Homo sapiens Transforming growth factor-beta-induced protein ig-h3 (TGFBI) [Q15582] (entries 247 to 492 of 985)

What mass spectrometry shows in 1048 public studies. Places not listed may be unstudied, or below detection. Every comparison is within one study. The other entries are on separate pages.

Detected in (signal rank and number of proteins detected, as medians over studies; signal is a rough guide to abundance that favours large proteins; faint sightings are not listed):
dermal fibroblasts [no. 860 of 5300 (10 studies, middle half 240 to 1200)]
epidermis [no. 600 of 2600 (1 study)]
fibroblasts [no. 920 of 5700 (6 studies, 450 to 1400)]
SK-N-SH cells (Homo sapiens with West Nile virus) [no. 690 of 3200 (1 study)]
intervertebral disc (Homo sapiens with Mycobacterium tuberculosis) [no. 460 of 1400 (1 study)]
LS1034 cells [no. 1100 of 7900 (1 study)]
colon goblet cells [no. 1000 of 6800 (1 study)]
glioblastoma cells [no. 710 of 3200 (5 studies, 140 to 1100)]
SF188 cells [no. 660 of 2800 (1 study)]
HFFF-TERT fibroblasts (Homo sapiens with Human betaherpesvirus 5) [no. 1100 of 7000 (2 studies, 750 to 1400)]
liver [no. 860 of 4700 (21 studies, middle half 590 to 1100)]
liver spheroids [no. 970 of 5900 (1 study)]
astrocytes [no. 880 of 4800 (2 studies, 180 to 1600)]
SK-N-SH cells [no. 730 of 3300 (1 study)]
ileal surface epithelium [no. 410 of 1100 (1 study)]
epithelial cells [no. 680 of 2900 (1 study)]
heart [no. 630 of 2400 (6 studies, 170 to 780)]
TIG-3 cells [no. 1100 of 6700 (1 study)]
bronchial epithelial cells [no. 800 of 3700 (3 studies, 360 to 1600)]
gingival crevicular fluid [no. 390 of 880 (1 study)]
1BR3-hTERT cells [no. 1100 of 7400 (1 study)]
epithelium overlying fibroblastic foci [no. 670 of 2500 (1 study)]
bone marrow mesenchymal stromal cells [no. 940 of 4800 (2 studies, 560 to 1300)]
SK-N-SH cells (Homo sapiens with Japanese encephalitis virus) [no. 770 of 3200 (1 study)]
spleen [no. 780 of 3200 (1 study)]
H441 cells [no. 1200 of 7600 (3 studies, 290 to 1600)]
synovial fibroblasts [no. 640 of 2200 (3 studies, 150 to 1400)]
olfactory bulb [no. 800 of 3300 (1 study)]
adipose-derived stem cells [no. 770 of 3100 (1 study)]
bronchial epithelial cells (Homo sapiens with Severe acute respiratory syndrome-related coronavirus) [no. 1000 of 5400 (1 study)]
SU.86.86 cells [no. 1300 of 7900 (1 study)]
cytotrophoblast progenitor cells [no. 780 of 2900 (1 study)]
type 1 skeletal muscle fibers [no. 630 of 1900 (1 study)]
ascending colon [no. 700 of 2300 (1 study)]
myoblasts [no. 760 of 2700 (2 studies, 340 to 1200)]
OVCAR-8 cells [no. 990 of 4400 (2 studies, 920 to 1000)]
tubulointerstitium [no. 530 of 1300 (1 study)]
bronchial epithelial cells (Homo sapiens with Severe acute respiratory syndrome coronavirus 2) [no. 1100 of 5400 (1 study)]
Hs 578T cells [no. 1100 of 5600 (2 studies, 760 to 1500)]
skin organoid epidermis [no. 1300 of 7100 (1 study)]
colorectal cancer organoids [no. 1200 of 6300 (2 studies, 1100 to 1300)]
U-87 MG cells [no. 1100 of 5200 (4 studies, 230 to 3600)]
bone marrow stromal stem cells [no. 920 of 3700 (1 study)]
glioblastoma tumor [no. 850 of 3100 (1 study)]
OECM-1 cells [no. 1200 of 6700 (1 study)]
WPMY-1 cells [no. 850 of 3100 (1 study)]
skeletal muscle [no. 750 of 2400 (13 studies, middle half 430 to 980)]
fibroblasts (Homo sapiens with Murine respirovirus) [no. 1300 of 7300 (1 study)]
ARPE-19 cells [no. 1300 of 6600 (2 studies, 290 to 2300)]
HMEC-1 cells [no. 920 of 3300 (1 study)]
HGEK-16 gingival keratinocytes (Homo sapiens with Aggregatibacter actinomycetemcomitans) [no. 910 of 3300 (1 study)]
dermal interstitial fluid [no. 570 of 1300 (1 study)]
HFF-1 cells [no. 1100 of 4700 (4 studies, 730 to 3500)]
Ewing sarcoma cells [no. 1400 of 7300 (1 study)]
exocrine pancreas [no. 1300 of 6700 (1 study)]
HFFF2 cells (Homo sapiens with Human betaherpesvirus 5) [no. 1300 of 6800 (1 study)]
SUM159PT cells [no. 1200 of 6000 (4 studies, 610 to 3000)]
heart left ventricle [no. 900 of 3100 (5 studies, 370 to 1400)]
left ventricle myocardium [no. 860 of 2700 (2 studies, 230 to 1500)]
cholangiocytes [no. 1400 of 7500 (1 study)]
proximal tubular epithelial cells [no. 1300 of 6400 (1 study)]
type 2 skeletal muscle fibers [no. 720 of 1900 (1 study)]
HFF-1 cells (Homo sapiens with Human betaherpesvirus 5) [no. 1200 of 5100 (1 study)]
gingival crevicular fluid (Homo sapiens with microbial community) [no. 830 of 2500 (1 study)]
786-O cells [no. 620 of 1400 (2 studies, 230 to 1000)]
HGEK-16 gingival keratinocytes [no. 950 of 3100 (1 study)]
hepatocyte spheroids [no. 970 of 3200 (3 studies, 460 to 1600)]
urothelial cells (Homo sapiens with BK polyomavirus) [no. 1500 of 7500 (1 study)]
Hep3B2.1-7 cells [no. 1400 of 6600 (1 study)]
cardiac organoids [no. 1300 of 5200 (2 studies, 1000 to 1500)]
urothelial cells [no. 1500 of 7500 (1 study)]
blood platelets [no. 970 of 3000 (2 studies, 860 to 1100)]
meibomian gland carcinoma cells [no. 1100 of 3800 (1 study)]
bronchoalveolar lavage fluid (Homo sapiens with Severe acute respiratory syndrome coronavirus 2) [no. 480 of 720 (1 study)]
A375 cells [no. 1400 of 6100 (4 studies, 1000 to 4100)]
cerebral organoids [no. 1500 of 6800 (4 studies, 1000 to 2600)]
endothelial colony forming cells [no. 1700 of 8300 (1 study)]
HGEK-16 gingival keratinocytes (Homo sapiens with Aggregatibacter aphrophilus with Aggregatibacter actinomycetemcomitans) [no. 1000 of 3300 (1 study)]
NCI-H838 cells [no. 1000 of 3100 (1 study)]
thrombus [no. 880 of 2300 (1 study)]
A549 cells (Homo sapiens with Simian adenovirus Y25 with Severe acute respiratory syndrome coronavirus 2) [no. 1500 of 6400 (1 study)]
brain [no. 1400 of 5700 (2 studies, 1200 to 1600)]
CD4+CCR6+ T cells [no. 1300 of 5000 (1 study)]
H1975 cells [no. 1000 of 3000 (1 study)]
mesenchymal stem cells [no. 1300 of 4800 (4 studies, 730 to 1900)]
luminal progenitor cells [no. 1400 of 5800 (1 study)]
HGEK-16 gingival keratinocytes (Homo sapiens with Aggregatibacter aphrophilus) [no. 1100 of 3300 (1 study)]
pancreas [no. 1100 of 3600 (6 studies, 180 to 2300)]
kidney tubules [no. 1300 of 5000 (1 study)]
U251 cells [no. 1300 of 4500 (2 studies)]
iPSC-derived cardiomyocytes [no. 1600 of 6500 (3 studies, 350 to 6800)]
HBLAK cells [no. 960 of 2400 (1 study)]
tear fluid [no. 1000 of 2700 (4 studies, 190 to 1200)]
coronary artery endothelial cells [no. 1400 of 4800 (2 studies, 1100 to 1700)]
BT-549 cells [no. 1500 of 5900 (4 studies, 750 to 2700)]
cardiac microtissue [no. 1200 of 3300 (1 study)]
dental pulp stem cells [no. 1300 of 4400 (1 study)]
iPSC-derived microglia [no. 1400 of 4800 (4 studies, 250 to 2400)]
sputum [no. 800 of 1500 (2 studies, 560 to 1000)]
colon organoids [no. 1800 of 7500 (1 study)]
lung adenocarcinoma cells [no. 1600 of 5600 (3 studies, 520 to 1800)]
LS174T cells [no. 1600 of 6000 (1 study)]
RCC4 cells [no. 1700 of 6300 (1 study)]
blood outgrowth endothelial cells [no. 1900 of 8300 (1 study)]
HaCaT cells [no. 1600 of 5800 (5 studies, 560 to 4800)]
DKFZ-BT40 cells [no. 1600 of 5600 (1 study)]
uterine fluid [no. 1100 of 2400 (1 study)]
HFF-1 cells (Homo sapiens with Monkeypox virus) [no. 1200 of 3000 (1 study)]
HFFF-TERT fibroblasts (Homo sapiens with human cytomegalovirus) [no. 1900 of 7300 (1 study)]
pancreatic islets [no. 1700 of 5800 (2 studies, 1500 to 1900)]
kidney tubular epithelial cells [no. 2100 of 9200 (1 study)]
skeletal muscle myotubes [no. 1300 of 3400 (2 studies, 760 to 1800)]
alveoli [no. 830 of 1400 (1 study)]
HPAF-II cells [no. 1200 of 2700 (3 studies, 650 to 3000)]
CHME3 cells [no. 1400 of 3800 (1 study)]
cultured adipocytes [no. 1800 of 6000 (1 study)]
pheochromocytoma cells [no. 1400 of 3600 (1 study)]
osteosarcoma cells [no. 2000 of 7100 (1 study)]
diffuse intrinsic pontine glioma cells [no. 1200 of 2600 (1 study)]
brown adipocytes [no. 1300 of 3100 (1 study)]
2102Ep cells [no. 1400 of 3200 (1 study)]
HFE145 cells [no. 1200 of 2400 (1 study)]
tumor pericytes [no. 1800 of 5600 (1 study)]
OE19 cells [no. 1400 of 3200 (1 study)]
valve interstitial cells [no. 2100 of 7600 (1 study)]
macrophages [no. 1500 of 3600 (2 studies, 620 to 2400)]
bone marrow mesenchymal progenitor cells [no. 1500 of 3500 (1 study)]
kidney organoids [no. 1600 of 3800 (2 studies, 1000 to 2100)]
A549 cells (Homo sapiens with Influenza B virus) [no. 1800 of 5300 (1 study)]
epidermal keratinocytes [no. 1300 of 2600 (2 studies, 480 to 2100)]
A549-ACE2 cells (Homo sapiens with Severe acute respiratory syndrome-related coronavirus) [no. 1900 of 5700 (1 study)]
hepatic stellate cells [no. 2000 of 6400 (1 study)]
A549 cells [no. 2100 of 6300 (24 studies, middle half 1400 to 3500)]
right ventricle myocardium [no. 1400 of 2600 (1 study)]
myotubes [no. 1300 of 2500 (3 studies, 1000 to 2600)]
NCI-H2030 cells [no. 1900 of 5000 (1 study)]
SK-MEL-147 cells [no. 2400 of 8000 (1 study)]
CFPAC-1 cells [no. 1300 of 2200 (2 studies, 1100 to 1400)]
VM-Cub-1 cells [no. 1300 of 2400 (1 study)]
HPDE cells [no. 1400 of 2500 (1 study)]
Calu-3 cells [no. 2400 of 7400 (1 study)]
QH cells [no. 1700 of 3500 (1 study)]
brainstem [no. 1800 of 4000 (1 study)]
lung microvascular endothelial cells [no. 2000 of 4600 (1 study)]
foreskin fibroblasts [no. 1600 of 3000 (3 studies, 220 to 1700)]
EGI-1 cells [no. 2200 of 5800 (1 study)]
A549-ACE2 cells [no. 2300 of 6000 (2 studies, 2200 to 2300)]
esophageal epithelium [no. 1500 of 2500 (1 study)]
A549 cells (Homo sapiens with Human adenovirus C serotype 5) [no. 2200 of 5600 (1 study)]
cancer cell lines [no. 2400 of 6600 (1 study)]
fibroblasts (Homo sapiens with human cytomegalovirus) [no. 2400 of 6600 (1 study)]
A549 cells (Homo sapiens with Severe acute respiratory syndrome coronavirus 2) [no. 2000 of 4500 (3 studies, 810 to 4200)]
endothelial cells [no. 2000 of 4300 (1 study)]
Calu-3 cells (Homo sapiens with Severe acute respiratory syndrome coronavirus 2) [no. 2600 of 7400 (3 studies, 530 to 5300)]
adipocytes [no. 1700 of 3000 (1 study)]
SW620 cells [no. 2600 of 7200 (1 study)]
DU145 cells [no. 2400 of 6200 (2 studies, 1600 to 3200)]
monocyte-derived macrophages [no. 2300 of 5700 (7 studies, 200 to 3200)]
iPSC-derived podocytes [no. 1800 of 3400 (1 study)]
N/TERT keratinocytes [no. 2100 of 4700 (1 study)]
tumor-associated macrophages [no. 2100 of 4700 (2 studies, 1200 to 3000)]
A1847 cells [no. 2100 of 4400 (1 study)]
skeletal muscle fibers [no. 1600 of 2400 (3 studies, 1100 to 1800)]
Caco-2 cells [no. 2500 of 6000 (4 studies, 1800 to 4500)]
Huh7 cells [no. 2800 of 7600 (7 studies, 1200 to 3700)]
olfactory neuroepithelial cells [no. 1800 of 2900 (1 study)]
hippocampal graft (Homo sapiens with Mus musculus) [no. 2900 of 7600 (1 study)]
HSC-6 cells [no. 1900 of 3200 (1 study)]
NCI-H1975 cells [no. 2500 of 5500 (2 studies, 1300 to 3600)]
platelets [no. 1900 of 3300 (2 studies, 1700 to 2100)]
honeycomb cyst airway [no. 2000 of 3500 (1 study)]
H460 cells [no. 1800 of 3000 (1 study)]
dermal microvascular endothelial cells [no. 2700 of 6500 (1 study)]
A-498 cells [no. 2500 of 5300 (2 studies, 2200 to 2700)]
KYSE-270 cells [no. 3100 of 8300 (1 study)]
iPSC-derived neurons [no. 2900 of 7400 (2 studies, 810 to 5100)]
A549-ACE2 cells (Homo sapiens with Severe acute respiratory syndrome coronavirus 2) [no. 2600 of 6000 (2 studies, 1900 to 3400)]
SNU-C5 cells [no. 3100 of 8000 (1 study)]
H1792 cells [no. 1800 of 2900 (1 study)]
embryonic stem cells [no. 2700 of 6200 (2 studies, 1900 to 3500)]
H226 cells [no. 1900 of 3100 (1 study)]
Ewing sarcoma xenograft tumors (Homo sapiens with Mus musculus) [no. 2600 of 5600 (1 study)]
C-28/I2 cells [no. 2200 of 3800 (1 study)]
small airway [no. 1800 of 2600 (1 study)]
mesangial cells [no. 2900 of 6800 (1 study)]
MDA-MB-231 cells [no. 2900 of 6500 (8 studies, middle half 1800 to 3700)]
aortic endothelial cells [no. 3300 of 8600 (1 study)]
Caco-2 cells (Homo sapiens with Severe acute respiratory syndrome coronavirus 2) [no. 2600 of 5200 (3 studies, 2400 to 2700)]
THP-1 cells [no. 2300 of 3900 (3 studies, 1200 to 3400)]
EA.hy926 cells [no. 3200 of 7900 (2 studies, 2100 to 4400)]
Huh7 cells (Homo sapiens with SARS coronavirus) [no. 2900 of 6500 (1 study)]
SNU-C5 cells (Homo sapiens with Escherichia coli) [no. 3500 of 9100 (1 study)]
white matter [no. 3000 of 6900 (1 study)]
293T cells (Homo sapiens with Severe acute respiratory syndrome coronavirus 2) [no. 3200 of 7600 (1 study)]
monocytes [no. 2200 of 3400 (2 studies, 1800 to 2600)]
Huh7 cells (Homo sapiens with MERS coronavirus) [no. 3100 of 6900 (1 study)]
HLE-B3 cells [no. 2500 of 4600 (1 study)]
SCC61 cells [no. 2200 of 3300 (1 study)]
HUVEC [no. 3100 of 6500 (3 studies, 1700 to 3300)]
JHOC-5 cells [no. 3200 of 6900 (2 studies, 2900 to 3400)]
peripheral blood mononuclear cells [no. 3000 of 6300 (3 studies, 2700 to 3500)]
K029A cells [no. 3100 of 6600 (1 study)]
THP-1 macrophages (Homo sapiens with Vaccinia virus) [no. 3300 of 7200 (1 study)]
HMC3 cells [no. 3500 of 8100 (2 studies, 2500 to 4400)]
intestinal epithelial cell monolayers [no. 2900 of 5500 (1 study)]
CA1 region of hippocampus [no. 2800 of 5300 (1 study)]
A549 cells (Homo sapiens with Influenza A virus) [no. 3300 of 7100 (4 studies, 410 to 6200)]
HepG2 cells [no. 3400 of 7400 (12 studies, middle half 2900 to 4400)]
iPSC-derived myoblasts [no. 3000 of 5700 (1 study)]
umbilical vein endothelial cells [no. 3200 of 6700 (1 study)]
T cells [no. 2500 of 4000 (1 study)]
hippocampus [no. 2800 of 5000 (2 studies, 2700 to 2900)]
293T cells [no. 3400 of 7600 (1 study)]
LM2 cells [no. 3400 of 7400 (1 study)]
Capan-2 cells [no. 2400 of 3700 (2 studies, 1500 to 3300)]
cerebral cortex [no. 3000 of 5600 (3 studies, 2700 to 3400)]
IMR-90 cells [no. 3500 of 7500 (1 study)]
keratinocytes [no. 2700 of 4600 (2 studies, 2500 to 2900)]
stem cell-derived cardiomyocyte aggregates [no. 2500 of 4000 (1 study)]
Huh7 cells (Homo sapiens with Severe acute respiratory syndrome coronavirus 2) [no. 3600 of 7600 (1 study)]
THP-1 macrophages [no. 2700 of 4400 (4 studies, 1300 to 4200)]
intermediate monocytes [no. 2600 of 4100 (1 study)]
kidney endothelial cells [no. 3800 of 8500 (1 study)]
KM12 cells [no. 3100 of 5500 (2 studies, 2700 to 3400)]
cerebellum [no. 2600 of 3700 (1 study)]
Huh7 xenograft tumor (Homo sapiens with Mus musculus) [no. 2800 of 4400 (1 study)]
cardiac endothelial cells [no. 3900 of 8400 (1 study)]
brain endothelial cells [no. 3900 of 8500 (1 study)]
LPS141 cells [no. 3900 of 8200 (1 study)]
DLD-1 cells [no. 3500 of 6600 (3 studies, 1700 to 5600)]
PANC-1 cells [no. 3700 of 7200 (4 studies, 2000 to 5300)]
iPSC-derived cardiac cells [no. 3600 of 6800 (1 study)]
hESC-derived organoids [no. 3800 of 7200 (1 study)]
22Rv1 cells [no. 3800 of 7000 (2 studies, 2800 to 4800)]
nasal epithelium ALI culture (Homo sapiens with Severe acute respiratory syndrome coronavirus 2) [no. 3000 of 4300 (1 study)]
lung endothelial cells [no. 4200 of 8500 (1 study)]
MIA PaCa-2 cells [no. 3300 of 4900 (1 study)]
dermal lymphatic endothelial cells [no. 3200 of 4600 (1 study)]
Merkel cell carcinoma xenograft tumor (Homo sapiens with Mus musculus) [no. 5000 of 11000 (1 study)]
retinal pigment epithelium [no. 4100 of 7100 (1 study)]
SW480 cells [no. 3700 of 5800 (3 studies, 1200 to 4100)]
pancreatic cancer cells [no. 3900 of 6300 (1 study)]
MV4-11 cells [no. 4500 of 8100 (2 studies, 2800 to 6200)]
telencephalic organoids [no. 4100 of 5900 (1 study)]
prefrontal cortex [no. 5000 of 8500 (1 study)]
LP-1 cells [no. 4900 of 8100 (1 study)]